# Gallus gallus SART3 (Spliceosome associated factor 3, U4/U6 recycling protein)

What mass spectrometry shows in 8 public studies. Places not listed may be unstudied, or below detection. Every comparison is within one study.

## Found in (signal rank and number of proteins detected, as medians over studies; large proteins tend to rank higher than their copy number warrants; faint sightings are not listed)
bursa of Fabricius (Gallus gallus with Reticuloendotheliosis virus) [#810 of 5600 (1 study)]
DT40 cells [#910 of 5100 (2 studies, 730 to 1100)]
chondrogenic micromass culture [#1400 of 5900 (1 study)]
brain [#1900 of 6300 (1 study)]
midbrain [#1900 of 5800 (1 study)]
liver [#2000 of 5300 (1 study)]

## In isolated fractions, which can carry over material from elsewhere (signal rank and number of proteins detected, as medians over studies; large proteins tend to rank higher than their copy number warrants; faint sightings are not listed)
DT40 cells, chromatin [#460 of 4200 (1 study)]

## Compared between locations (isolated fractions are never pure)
migrasomes (collagen) vs cell body — Gallus gallus embryo cells — 1.8-fold lower (n=3)
migrasomes (trypsin) vs cell body — Gallus gallus embryo cells — 1.5-fold lower (n=2)